**Polar fecal metabolites in human infants at 6 months versus birth, Bangladesh**

Stool collected at the 6-month visit is compared with stool from the first days of life in a birth cohort from a peri-urban community of Dhaka, Bangladesh. Six months is around the start of complementary feeding, while the newborn samples are largely meconium. Polar metabolites were profiled by HILIC LC-MS in negative ion mode.

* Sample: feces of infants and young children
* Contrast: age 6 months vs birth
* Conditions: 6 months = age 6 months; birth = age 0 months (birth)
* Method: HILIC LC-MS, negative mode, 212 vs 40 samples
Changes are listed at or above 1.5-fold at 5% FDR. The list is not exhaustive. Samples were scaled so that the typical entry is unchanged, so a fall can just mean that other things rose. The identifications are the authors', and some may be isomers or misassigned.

Of 84 compounds compared, 18 were higher and 15 lower in “6 months” than in “birth”.

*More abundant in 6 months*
{"molecule": "Homovanillic acid", "fold": "11-fold", "replicates agreeing": "195/212"}
{"molecule": "Adenine", "fold": "6.5-fold", "replicates agreeing": "190/211"}
{"molecule": "Indolelactic acid", "fold": "5.8-fold", "replicates agreeing": "194/212"}
{"molecule": "Hypoxanthine", "fold": "5.2-fold", "replicates agreeing": "188/212"}
{"molecule": "Mesaconic acid", "fold": "3.9-fold", "replicates agreeing": "202/212"}
{"molecule": "Orotic acid", "fold": "3.5-fold", "replicates agreeing": "199/212"}
{"molecule": "2-Aminobutyric acid", "fold": "3-fold", "replicates agreeing": "168/212"}
{"molecule": "3-Methyl-2-oxovaleric acid or 4-Methyl-2-oxovaleric acid", "fold": "3-fold", "replicates agreeing": "182/212"}
{"molecule": "2-Hydroxy-3-methylvaleric acid or Hydroxyisocaproic acid", "fold": "2.7-fold", "replicates agreeing": "182/212"}
{"molecule": "N-Acetylglutamic acid", "fold": "2.4-fold", "replicates agreeing": "192/212"}
{"molecule": "2-Hydroxyglutaric acid", "fold": "2.4-fold", "replicates agreeing": "184/212"}
{"molecule": "Chenodeoxycholic acid or Deoxycholic acid", "fold": "2.3-fold", "replicates agreeing": "188/211"}
{"molecule": "Uracil", "fold": "2.3-fold", "replicates agreeing": "189/212"}
{"molecule": "Xanthine", "fold": "2.3-fold", "replicates agreeing": "181/212"}
{"molecule": "Propionic acid", "fold": "2.1-fold", "replicates agreeing": "186/210"}
{"molecule": "Glutamic acid", "fold": "1.9-fold", "replicates agreeing": "167/212"}
{"molecule": "Threitol", "fold": "1.8-fold", "replicates agreeing": "178/211"}
{"molecule": "2-Aminoadipic acid", "fold": "1.7-fold", "replicates agreeing": "178/212"}

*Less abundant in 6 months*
{"metabolite": "Glycocholic acid", "fold": "95-fold", "replicates agreeing": "203/204"}
{"metabolite": "Taurodeoxycholic acid or Taurochenodeoxycholic acid", "fold": "71-fold", "replicates agreeing": "208/209"}
{"metabolite": "Taurocholic acid", "fold": "44-fold", "replicates agreeing": "212/212"}
{"metabolite": "Succinyladenosine", "fold": "43-fold", "replicates agreeing": "71/71"}
{"metabolite": "Glycodeoxycholic acid or Glycochenodeoxycholic acid", "fold": "25-fold", "replicates agreeing": "196/206"}
{"metabolite": "Inosine", "fold": "19-fold", "replicates agreeing": "97/121"}
{"metabolite": "Tartaric acid", "fold": "12-fold", "replicates agreeing": "182/204"}
{"metabolite": "Quinolinic acid", "fold": "10-fold", "replicates agreeing": "211/212"}
{"metabolite": "Glucuronic acid", "fold": "7.5-fold", "replicates agreeing": "204/212"}
{"metabolite": "Guanosine", "fold": "6.3-fold", "replicates agreeing": "123/161"}
{"metabolite": "N-Acetylcarnosine", "fold": "4.8-fold", "replicates agreeing": "46/49"}
{"metabolite": "Suberic acid", "fold": "4-fold", "replicates agreeing": "206/212"}
{"metabolite": "Uric acid", "fold": "3.6-fold", "replicates agreeing": "156/212"}
{"metabolite": "1-Methyluric acid", "fold": "3.5-fold", "replicates agreeing": "193/210"}
{"metabolite": "Sebacic acid", "fold": "3.3-fold", "replicates agreeing": "199/212"}

Conjugated bile acids, including taurocholic and glycocholic acid, together with succinyladenosine and inosine, are far lower at 6 months. Indolelactic acid, hypoxanthine and homovanillic acid are higher. The newborn samples are partly meconium, a material distinct from later stool.